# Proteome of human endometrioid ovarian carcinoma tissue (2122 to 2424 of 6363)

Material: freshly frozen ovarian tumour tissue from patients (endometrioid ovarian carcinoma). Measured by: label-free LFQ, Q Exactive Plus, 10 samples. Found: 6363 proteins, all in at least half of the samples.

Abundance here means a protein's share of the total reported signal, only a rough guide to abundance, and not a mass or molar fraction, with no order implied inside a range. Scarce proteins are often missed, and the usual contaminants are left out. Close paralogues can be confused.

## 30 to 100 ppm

| Gene name | Accession | Protein |
| --- | --- | --- |
| ABCC1 | P33527 | Multidrug resistance-associated protein 1 |
| ABHD16A | O95870 | Phosphatidylserine lipase ABHD16A |
| ACAD10 | Q6JQN1 | Acyl-CoA dehydrogenase family member 10 |
| ACADSB | P45954 | Short/branched chain specific acyl-CoA dehydrogenase, mitochondrial |
| ACOT13 | Q9NPJ3 | Acyl-coenzyme A thioesterase 13 |
| ACTR1B | P42025 | Beta-centractin |
| AGFG1 | P52594 | Arf-GAP domain and FG repeat-containing protein 1 |
| AIP | O00170 | AH receptor-interacting protein |
| ALDH5A1 | P51649 | Succinate-semialdehyde dehydrogenase, mitochondrial |
| ALOX5 | P09917 | Polyunsaturated fatty acid 5-lipoxygenase |
| ALPG | P10696 | Alkaline phosphatase, germ cell type |
| AP2S1 | P53680 | AP-2 complex subunit sigma |
| APOL2 | Q9BQE5 | Apolipoprotein L2 |
| APOOL | Q6UXV4 | MICOS complex subunit MIC27 |
| ARFGAP2 | Q8N6H7 | ADP-ribosylation factor GTPase-activating protein 2 |
| ARGLU1 | Q9NWB6 | Arginine and glutamate-rich protein 1 |
| ARHGAP17 | Q68EM7 | Rho GTPase-activating protein 17 |
| ARHGEF1 | Q92888 | Rho guanine nucleotide exchange factor 1 |
| ARHGEF2 | Q92974 | Rho guanine nucleotide exchange factor 2 |
| ARIH1 | Q9Y4X5 | E3 ubiquitin-protein ligase ARIH1 |
| ARMC10 | Q8N2F6 | Armadillo repeat-containing protein 10 |
| ATG7 | O95352 | Ubiquitin-like modifier-activating enzyme ATG7 |
| ATP6V1D | Q9Y5K8 | V-type proton ATPase subunit D |
| ATP6V1G1 | O75348 | V-type proton ATPase subunit G 1 |
| ATXN10 | Q9UBB4 | Ataxin-10 |
| BACC1 | Q8IXM2 | BPTF-associated chromatin complex component 1 |
| BCAS2 | O75934 | Pre-mRNA-splicing factor SPF27 |
| BCKDHB | P21953 | 2-oxoisovalerate dehydrogenase subunit beta, mitochondrial |
| BRCC3 | P46736 | Lys-63-specific deubiquitinase BRCC36 |
| BST1 | Q10588 | ADP-ribosyl cyclase/cyclic ADP-ribose hydrolase 2 |
| C1QA | P02745 | Complement C1q subcomponent subunit A |
| CARM1 | Q86X55 | Histone-arginine methyltransferase CARM1 |
| CDC42BPB | Q9Y5S2 | Serine/threonine-protein kinase MRCK beta |
| CDIPT | O14735 | CDP-diacylglycerol--inositol 3-phosphatidyltransferase |
| CELF2 | O95319 | CUGBP Elav-like family member 2 |
| CHDH | Q8NE62 | Choline dehydrogenase, mitochondrial |
| CHTOP | Q9Y3Y2 | Chromatin target of PRMT1 protein |
| CLDN3 | O15551 | Claudin-3 |
| CLIC6 | Q96NY7 | Chloride intracellular channel protein 6 |
| CLIP1 | P30622 | CAP-Gly domain-containing linker protein 1 |
| CMBL | Q96DG6 | Carboxymethylenebutenolidase homolog |
| CNOT2 | Q9NZN8 | CCR4-NOT transcription complex subunit 2 |
| COG4 | Q9H9E3 | Conserved oligomeric Golgi complex subunit 4 |
| COG7 | P83436 | Conserved oligomeric Golgi complex subunit 7 |
| CPD | O75976 | Carboxypeptidase D |
| CRABP2 | P29373 | Cellular retinoic acid-binding protein 2 |
| CRP | P02741 | C-reactive protein |
| CSNK1A1 | P48729 | Casein kinase I isoform alpha |
| CSNK2A2 | P19784 | Casein kinase II subunit alpha' |
| CSTF2 | P33240 | Cleavage stimulation factor subunit 2 |
| CTSH | P09668 | Pro-cathepsin H |
| CYBC1 | Q9BQA9 | Cytochrome b-245 chaperone 1 |
| DDI2 | Q5TDH0 | Protein DDI1 homolog 2 |
| DDX27 | Q96GQ7 | Probable ATP-dependent RNA helicase DDX27 |
| DES | P17661 | Desmin |
| DFFA | O00273 | DNA fragmentation factor subunit alpha |
| DHRS4 | Q9BTZ2 | Dehydrogenase/reductase SDR family member 4 |
| DHRS7B | Q6IAN0 | Dehydrogenase/reductase SDR family member 7B |
| DHX30 | Q7L2E3 | ATP-dependent RNA helicase DHX30 |
| DNAJC11 | Q9NVH1 | DnaJ homolog subfamily C member 11 |
| DOCK7 | Q96N67 | Dedicator of cytokinesis protein 7 |
| DPM3 | Q9P2X0 | Dolichol-phosphate mannosyltransferase subunit 3 |
| DSC2 | Q02487 | Desmocollin-2 |
| DUT | P33316 | Deoxyuridine 5'-triphosphate nucleotidohydrolase, mitochondrial |
| DYNLT1 | P63172 | Dynein light chain Tctex-type 1 |
| ECHDC1 | Q9NTX5 | Ethylmalonyl-CoA decarboxylase |
| EDF1 | O60869 | Endothelial differentiation-related factor 1 |
| EIF2B2 | P49770 | Translation initiation factor eIF2B subunit beta |
| EIF2B3 | Q9NR50 | Translation initiation factor eIF2B subunit gamma |
| ENTPD3 | O75355 | Ectonucleoside triphosphate diphosphohydrolase 3 |
| EPB41L1 | Q9H4G0 | Band 4.1-like protein 1 |
| EPHB3 | P54753 | Ephrin type-B receptor 3 |
| EPS15L1 | Q9UBC2 | Epidermal growth factor receptor substrate 15-like 1 |
| ERLIN1 | O75477 | Erlin-1 |
| ESRP1 | Q6NXG1 | Epithelial splicing regulatory protein 1 |
| EXOC1 | Q9NV70 | Exocyst complex component 1 |
| EXOC3 | O60645 | Exocyst complex component 3 |
| EXOC5 | O00471 | Exocyst complex component 5 |
| FABP3 | P05413 | Fatty acid-binding protein, heart |
| FCGBP | Q9Y6R7 | IgGFc-binding protein |
| FCSK | Q8N0W3 | L-fucose kinase |
| FNTA | P49354 | Protein farnesyltransferase/geranylgeranyltransferase type-1 subunit alpha |
| FTSJ3 | Q8IY81 | pre-rRNA 2'-O-ribose RNA methyltransferase FTSJ3 |
| FXR1 | P51114 | RNA-binding protein FXR1 |
| GAK | O14976 | Cyclin-G-associated kinase |
| GALNT3 | Q14435 | Polypeptide N-acetylgalactosaminyltransferase 3 |
| GATM | P50440 | Glycine amidinotransferase, mitochondrial |
| GBP2 | P32456 | Guanylate-binding protein 2 |
| GCLC | P48506 | Glutamate--cysteine ligase catalytic subunit |
| GIPC1 | O14908 | PDZ domain-containing protein GIPC1 |
| GIT2 | Q14161 | ARF GTPase-activating protein GIT2 |
| GLRX | P35754 | Glutaredoxin-1 |
| GLYR1 | Q49A26 | Cytokine-like nuclear factor N-PAC |
| GNAQ | P50148 | Guanine nucleotide-binding protein G(q) subunit alpha |
| GNL1 | P36915 | Guanine nucleotide-binding protein-like 1 |
| GNS | P15586 | N-acetylglucosamine-6-sulfatase |
| GOLGA3 | Q08378 | Golgin subfamily A member 3 |
| GRIPAP1 | Q4V328 | GRIP1-associated protein 1 |
| GRPEL1 | Q9HAV7 | GrpE protein homolog 1, mitochondrial |
| HBG1 | P69891 | Hemoglobin subunit gamma-1 |
| HEATR1 | Q9H583 | HEAT repeat-containing protein 1 |
| HERC4 | Q5GLZ8 | Probable E3 ubiquitin-protein ligase HERC4 |
| HLA-DMB | P28068 | HLA class II histocompatibility antigen, DM beta chain |
| HLA-G | P17693 | HLA class I histocompatibility antigen, alpha chain G |
| HS1BP3 | Q53T59 | HCLS1-binding protein 3 |
| IGFALS | P35858 | Insulin-like growth factor-binding protein complex acid labile subunit |
| IGHV1-3 | A0A0C4DH29 | Immunoglobulin heavy variable 1-3 |
| IGHV1-69D | A0A0B4J2H0 | Immunoglobulin heavy variable 1-69D |
| IGHV4-28 | A0A0C4DH34 | Immunoglobulin heavy variable 4-28 |
| IGHV5-51 | A0A0C4DH38 | Immunoglobulin heavy variable 5-51 |
| IGLL5/IGLC1 | B9A064 | Immunoglobulin lambda-like polypeptide 5 |
| IGLV3-25 | P01717 | Immunoglobulin lambda variable 3-25 |
| IGLV6-57 | P01721 | Immunoglobulin lambda variable 6-57 |
| IMPA1 | P29218 | Inositol monophosphatase 1 |
| INTS3 | Q68E01 | Integrator complex subunit 3 |
| KANK2 | Q63ZY3 | KN motif and ankyrin repeat domain-containing protein 2 |
| KDELR1 | P24390 | ER lumen protein-retaining receptor 1 |
| KDM1A | O60341 | Lysine-specific histone demethylase 1A |
| KLKB1 | P03952 | Plasma kallikrein |
| LAD1 | O00515 | Ladinin-1 |
| LAMTOR3 | Q9UHA4 | Ragulator complex protein LAMTOR3 |
| LBP | P18428 | Lipopolysaccharide-binding protein |
| LEMD2 | Q8NC56 | LEM domain-containing protein 2 |
| LIG3 | P49916 | DNA ligase 3 |
| LMCD1 | Q9NZU5 | LIM and cysteine-rich domains protein 1 |
| LSM3 | P62310 | U6 snRNA-associated Sm-like protein LSm3 |
| LTBP1 | Q14766 | Latent-transforming growth factor beta-binding protein 1 |
| LYN | P07948 | Tyrosine-protein kinase Lyn |
| LZIC | Q8WZA0 | Protein LZIC |
| LZTFL1 | Q9NQ48 | Leucine zipper transcription factor-like protein 1 |
| MAPK14 | Q16539 | Mitogen-activated protein kinase 14 |
| MAPK3 | P27361 | Mitogen-activated protein kinase 3 |
| MATN2 | O00339 | Matrilin-2 |
| MEMO1 | Q9Y316 | Protein MEMO1 |
| METTL9 | Q9H1A3 | Protein-L-histidine N-pros-methyltransferase |
| MFN1 | Q8IWA4 | Mitofusin-1 |
| MMP7 | P09237 | Matrilysin |
| MMS19 | Q96T76 | MMS19 nucleotide excision repair protein homolog |
| MMUT | P22033 | Methylmalonyl-CoA mutase, mitochondrial |
| MRC1 | P22897 | Macrophage mannose receptor 1 |
| MRPL12 | P52815 | Large ribosomal subunit protein bL12m |
| MSH2 | P43246 | DNA mismatch repair protein Msh2 |
| MSH6 | P52701 | DNA mismatch repair protein Msh6 |
| MTARC2 | Q969Z3 | Mitochondrial amidoxime reducing component 2 |
| MTCH1 | Q9NZJ7 | Mitochondrial carrier homolog 1 |
| MTHFR | P42898 | Methylenetetrahydrofolate reductase (NADPH) |
| MTX1 | Q13505 | Metaxin-1 |
| MYADM | Q96S97 | Myeloid-associated differentiation marker |
| MYG1 | Q9HB07 | MYG1 exonuclease |
| MYL3 | P08590 | Myosin light chain 3 |
| MYO18A | Q92614 | Unconventional myosin-XVIIIa |
| MYO1F | O00160 | Unconventional myosin-If |
| NAXD | Q8IW45 | ATP-dependent (S)-NAD(P)H-hydrate dehydratase |
| NDUFA11 | Q86Y39 | NADH dehydrogenase [ubiquinone] 1 alpha subcomplex subunit 11 |
| NDUFA12 | Q9UI09 | NADH dehydrogenase [ubiquinone] 1 alpha subcomplex subunit 12 |
| NDUFA6 | P56556 | NADH dehydrogenase [ubiquinone] 1 alpha subcomplex subunit 6 |
| NDUFC2/NDUFC2-KCTD14 | O95298 | NADH dehydrogenase [ubiquinone] 1 subunit C2 |
| NDUFS4 | O43181 | NADH dehydrogenase [ubiquinone] iron-sulfur protein 4, mitochondrial |
| NDUFS8 | O00217 | NADH dehydrogenase [ubiquinone] iron-sulfur protein 8, mitochondrial |
| NEK9 | Q8TD19 | Serine/threonine-protein kinase Nek9 |
| NHLRC2 | Q8NBF2 | NHL repeat-containing protein 2 |
| NME3 | Q13232 | Nucleoside diphosphate kinase 3 |
| NPEPL1 | Q8NDH3 | Probable aminopeptidase NPEPL1 |
| NT5C | Q8TCD5 | 5'(3')-deoxyribonucleotidase, cytosolic type |
| NUP107 | P57740 | Nuclear pore complex protein Nup107 |
| NUP153 | P49790 | Nuclear pore complex protein Nup153 |
| NUP62 | P37198 | Nuclear pore glycoprotein p62 |
| NUP88 | Q99567 | Nuclear pore complex protein Nup88 |
| ODR4 | Q5SWX8 | Protein odr-4 homolog |
| OGA | O60502 | Protein O-GlcNAcase |
| OXCT1 | P55809 | Succinyl-CoA:3-ketoacid coenzyme A transferase 1, mitochondrial |
| PACS1 | Q6VY07 | Phosphofurin acidic cluster sorting protein 1 |
| PAK1 | Q13153 | Serine/threonine-protein kinase PAK 1 |
| PAXX | Q9BUH6 | Protein PAXX |
| PBDC1 | Q9BVG4 | Protein PBDC1 |
| PCGF6 | Q9BYE7 | Polycomb group RING finger protein 6 |
| PCM1 | Q15154 | Pericentriolar material 1 protein |
| PCYT1A | P49585 | Choline-phosphate cytidylyltransferase A |
| PDAP1 | Q13442 | 28 kDa heat- and acid-stable phosphoprotein |
| PDP1 | Q9P0J1 | [Pyruvate dehydrogenase [acetyl-transferring]]-phosphatase 1, mitochondrial |
| PDS5A | Q29RF7 | Sister chromatid cohesion protein PDS5 homolog A |
| PFDN5 | Q99471 | Prefoldin subunit 5 |
| PFDN6 | O15212 | Prefoldin subunit 6 |
| PIP4K2A | P48426 | Phosphatidylinositol 5-phosphate 4-kinase type-2 alpha |
| PITHD1 | Q9GZP4 | PITH domain-containing protein 1 |
| PKHD1L1 | Q86WI1 | Fibrocystin-L |
| PKN2 | Q16513 | Serine/threonine-protein kinase N2 |
| PLD3 | Q8IV08 | 5'-3' exonuclease PLD3 |
| PLIN2 | Q99541 | Perilipin-2 |
| PLOD2 | O00469 | Procollagen-lysine,2-oxoglutarate 5-dioxygenase 2 |
| PLTP | P55058 | Phospholipid transfer protein |
| POGLUT3 | Q7Z4H8 | Protein O-glucosyltransferase 3 |
| PPCS | Q9HAB8 | Phosphopantothenate--cysteine ligase |
| PPID | Q08752 | Peptidyl-prolyl cis-trans isomerase D |
| PPME1 | Q9Y570 | Protein phosphatase methylesterase 1 |
| PPP2R5D | Q14738 | Serine/threonine-protein phosphatase 2A 56 kDa regulatory subunit delta isoform |
| PRCP | P42785 | Lysosomal Pro-X carboxypeptidase |
| PRKAG1 | P54619 | 5'-AMP-activated protein kinase subunit gamma-1 |
| PRKCD | Q05655 | Protein kinase C delta type |
| PROS1 | P07225 | Vitamin K-dependent protein S |
| PRPSAP2 | O60256 | Phosphoribosyl pyrophosphate synthase-associated protein 2 |
| PSMD10 | O75832 | 26S proteasome non-ATPase regulatory subunit 10 |
| PSMF1 | Q92530 | Proteasome inhibitor PI31 subunit |
| PTK2 | Q05397 | Focal adhesion kinase 1 |
| PTPN3 | P26045 | Tyrosine-protein phosphatase non-receptor type 3 |
| PXN | P49023 | Paxillin |
| PYCR3 | Q53H96 | Pyrroline-5-carboxylate reductase 3 |
| RAB5B | P61020 | Ras-related protein Rab-5B |
| RABEP2 | Q9H5N1 | Rab GTPase-binding effector protein 2 |
| RAE1 | P78406 | mRNA export factor RAE1 |
| RAI14 | Q9P0K7 | Ankycorbin |
| RAP1GDS1 | P52306 | Rap1 GTPase-GDP dissociation stimulator 1 |
| RAP2B | P61225 | Ras-related protein Rap-2b |
| RBM10 | P98175 | RNA-binding protein 10 |
| RCN3 | Q96D15 | Reticulocalbin-3 |
| RDH14 | Q9HBH5 | Retinol dehydrogenase 14 |
| RNPS1 | Q15287 | RNA-binding protein with serine-rich domain 1 |
| ROCK1 | Q13464 | Rho-associated protein kinase 1 |
| RPS6KA3 | P51812 | Ribosomal protein S6 kinase alpha-3 |
| RTCA | O00442 | RNA 3'-terminal phosphate cyclase |
| SAR1B | Q9Y6B6 | Small COPII coat GTPase SAR1B |
| SCAMP2 | O15127 | Secretory carrier-associated membrane protein 2 |
| SCRN2 | Q96FV2 | Secernin-2 |
| SCYL1 | Q96KG9 | N-terminal kinase-like protein |
| SEH1L | Q96EE3 | Nucleoporin SEH1 |
| SEMA7A | O75326 | Semaphorin-7A |
| SERPINE2 | P07093 | Glia-derived nexin |
| SGTA | O43765 | Small glutamine-rich tetratricopeptide repeat-containing protein alpha |
| SIN3A | Q96ST3 | Paired amphipathic helix protein Sin3a |
| SKIC2 | Q15477 | Superkiller complex protein 2 |
| SLC12A2 | P55011 | Solute carrier family 12 member 2 |
| SLC1A5 | Q15758 | Neutral amino acid transporter B(0) |
| SLC25A20 | O43772 | Mitochondrial carnitine/acylcarnitine carrier protein |
| SLC44A2 | Q8IWA5 | Choline transporter-like protein 2 |
| SLC4A2 | P04920 | Anion exchange protein 2 |
| SLPI | P03973 | Antileukoproteinase |
| SLTM | Q9NWH9 | SAFB-like transcription modulator |
| SMARCD2 | Q92925 | SWI/SNF-related matrix-associated actin-dependent regulator of chromatin subfamily D member 2 |
| SNRPB2 | P08579 | U2 small nuclear ribonucleoprotein B'' |
| SNTB2 | Q13425 | Beta-2-syntrophin |
| SP100 | P23497 | Nuclear autoantigen Sp-100 |
| SPATA20 | Q8TB22 | Spermatogenesis-associated protein 20 |
| SPCS3 | P61009 | Signal peptidase complex subunit 3 |
| SPTLC1 | O15269 | Serine palmitoyltransferase 1 |
| SRM | P19623 | Spermidine synthase |
| STAG2 | Q8N3U4 | Cohesin subunit SA-2 |
| STAU1 | O95793 | Double-stranded RNA-binding protein Staufen homolog 1 |
| STING1 | Q86WV6 | Stimulator of interferon genes protein |
| STX7 | O15400 | Syntaxin-7 |
| STXBP3 | O00186 | Syntaxin-binding protein 3 |
| STXBP5 | Q5T5C0 | Syntaxin-binding protein 5 |
| SUMO1 | P63165 | Small ubiquitin-related modifier 1 |
| SUN1 | O94901 | SUN domain-containing protein 1 |
| SYAP1 | Q96A49 | Synapse-associated protein 1 |
| SYNJ2BP | P57105 | Synaptojanin-2-binding protein |
| TBC1D15 | Q8TC07 | TBC1 domain family member 15 |
| TBCB | Q99426 | Tubulin-folding cofactor B |
| TDRD7 | Q8NHU6 | Tudor domain-containing protein 7 |
| THEM6 | Q8WUY1 | Protein THEM6 |
| THOC2 | Q8NI27 | THO complex subunit 2 |
| THOP1 | P52888 | Thimet oligopeptidase |
| THYN1 | Q9P016 | Thymocyte nuclear protein 1 |
| TIMM13 | Q9Y5L4 | Mitochondrial import inner membrane translocase subunit Tim13 |
| TIMM9 | Q9Y5J7 | Mitochondrial import inner membrane translocase subunit Tim9 |
| TINAGL1 | Q9GZM7 | Tubulointerstitial nephritis antigen-like |
| TIPRL | O75663 | TIP41-like protein |
| TMED5 | Q9Y3A6 | Transmembrane emp24 domain-containing protein 5 |
| TMEM109 | Q9BVC6 | Voltage-gated monoatomic cation channel TMEM109 |
| TMEM14C | Q9P0S9 | Transmembrane protein 14C |
| TMEM160 | Q9NX00 | Transmembrane protein 160 |
| TMEM165 | Q9HC07 | Putative divalent cation/proton antiporter TMEM165 |
| TMEM214 | Q6NUQ4 | Transmembrane protein 214 |
| TMX3 | Q96JJ7 | Protein disulfide-isomerase TMX3 |
| TNFAIP8 | O95379 | Tumor necrosis factor alpha-induced protein 8 |
| TP53RK | Q96S44 | EKC/KEOPS complex subunit TP53RK |
| TRA2A | Q13595 | Transformer-2 protein homolog alpha |
| TRIP4 | Q15650 | Activating signal cointegrator 1 |
| TRMT10C | Q7L0Y3 | tRNA methyltransferase 10 homolog C |
| TRMT5 | Q32P41 | tRNA (guanine(37)-N(1))-methyltransferase |
| TRNT1 | Q96Q11 | CCA tRNA nucleotidyltransferase 1, mitochondrial |
| TSG101 | Q99816 | Tumor susceptibility gene 101 protein |
| UBLCP1 | Q8WVY7 | Ubiquitin-like domain-containing CTD phosphatase 1 |
| UBXN6 | Q9BZV1 | UBX domain-containing protein 6 |
| UFD1 | Q92890 | Ubiquitin recognition factor in ER-associated degradation protein 1 |
| UQCRH | P07919 | Cytochrome b-c1 complex subunit 6, mitochondrial |
| UQCRQ | O14949 | Cytochrome b-c1 complex subunit 8 |
| USP15 | Q9Y4E8 | Ubiquitin carboxyl-terminal hydrolase 15 |
| VBP1 | P61758 | Prefoldin subunit 3 |
| VTA1 | Q9NP79 | Vacuolar protein sorting-associated protein VTA1 homolog |
| VWA2 | Q5GFL6 | von Willebrand factor A domain-containing protein 2 |
| VWA8 | A3KMH1 | von Willebrand factor A domain-containing protein 8 |
| WASHC2A/WASHC2C | Q641Q2 | WASH complex subunit 2A |
| WASHC4 | Q2M389 | WASH complex subunit 4 |
| WDFY1 | Q8IWB7 | WD repeat and FYVE domain-containing protein 1 |
| WDR11 | Q9BZH6 | WD repeat-containing protein 11 |
| WDR12 | Q9GZL7 | Ribosome biogenesis protein WDR12 |
| XPO5 | Q9HAV4 | Exportin-5 |
| ZC3H11A | O75152 | Zinc finger CCCH domain-containing protein 11A |
| ZC3H15 | Q8WU90 | Zinc finger CCCH domain-containing protein 15 |
| ZFPL1 | O95159 | Zinc finger protein-like 1 |
| ZFR | Q96KR1 | Zinc finger RNA-binding protein |
| ZNF512 | Q96ME7 | Zinc finger protein 512 |
| ZNF638 | Q14966 | Zinc finger protein 638 |